== Mus musculus Pparg – Peroxisome proliferator-activated receptor gamma ==

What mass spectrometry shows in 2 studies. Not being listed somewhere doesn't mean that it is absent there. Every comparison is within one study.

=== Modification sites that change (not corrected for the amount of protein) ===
* S112 phosphorylation (P37238): insulin stimulation vs no insulin, both untreated [3T3-L1 adipocytes differentiated in culture from fibroblasts]: 1.6x higher (n=4)
* S112 phosphorylation (P37238): chronic insulin vs untreated, both insulin-stimulated [mouse 3T3-L1 adipocytes differentiated in culture]: 2.3x lower (n=4)
* S112 phosphorylation (P37238): TNF vs untreated, both insulin-stimulated [mouse 3T3-L1 adipocytes differentiated in culture]: 1.9x lower (n=4)
* S112 phosphorylation (P37238): TNF vs untreated, both unstimulated [mouse 3T3-L1 adipocytes differentiated in culture]: 2x lower (n=4)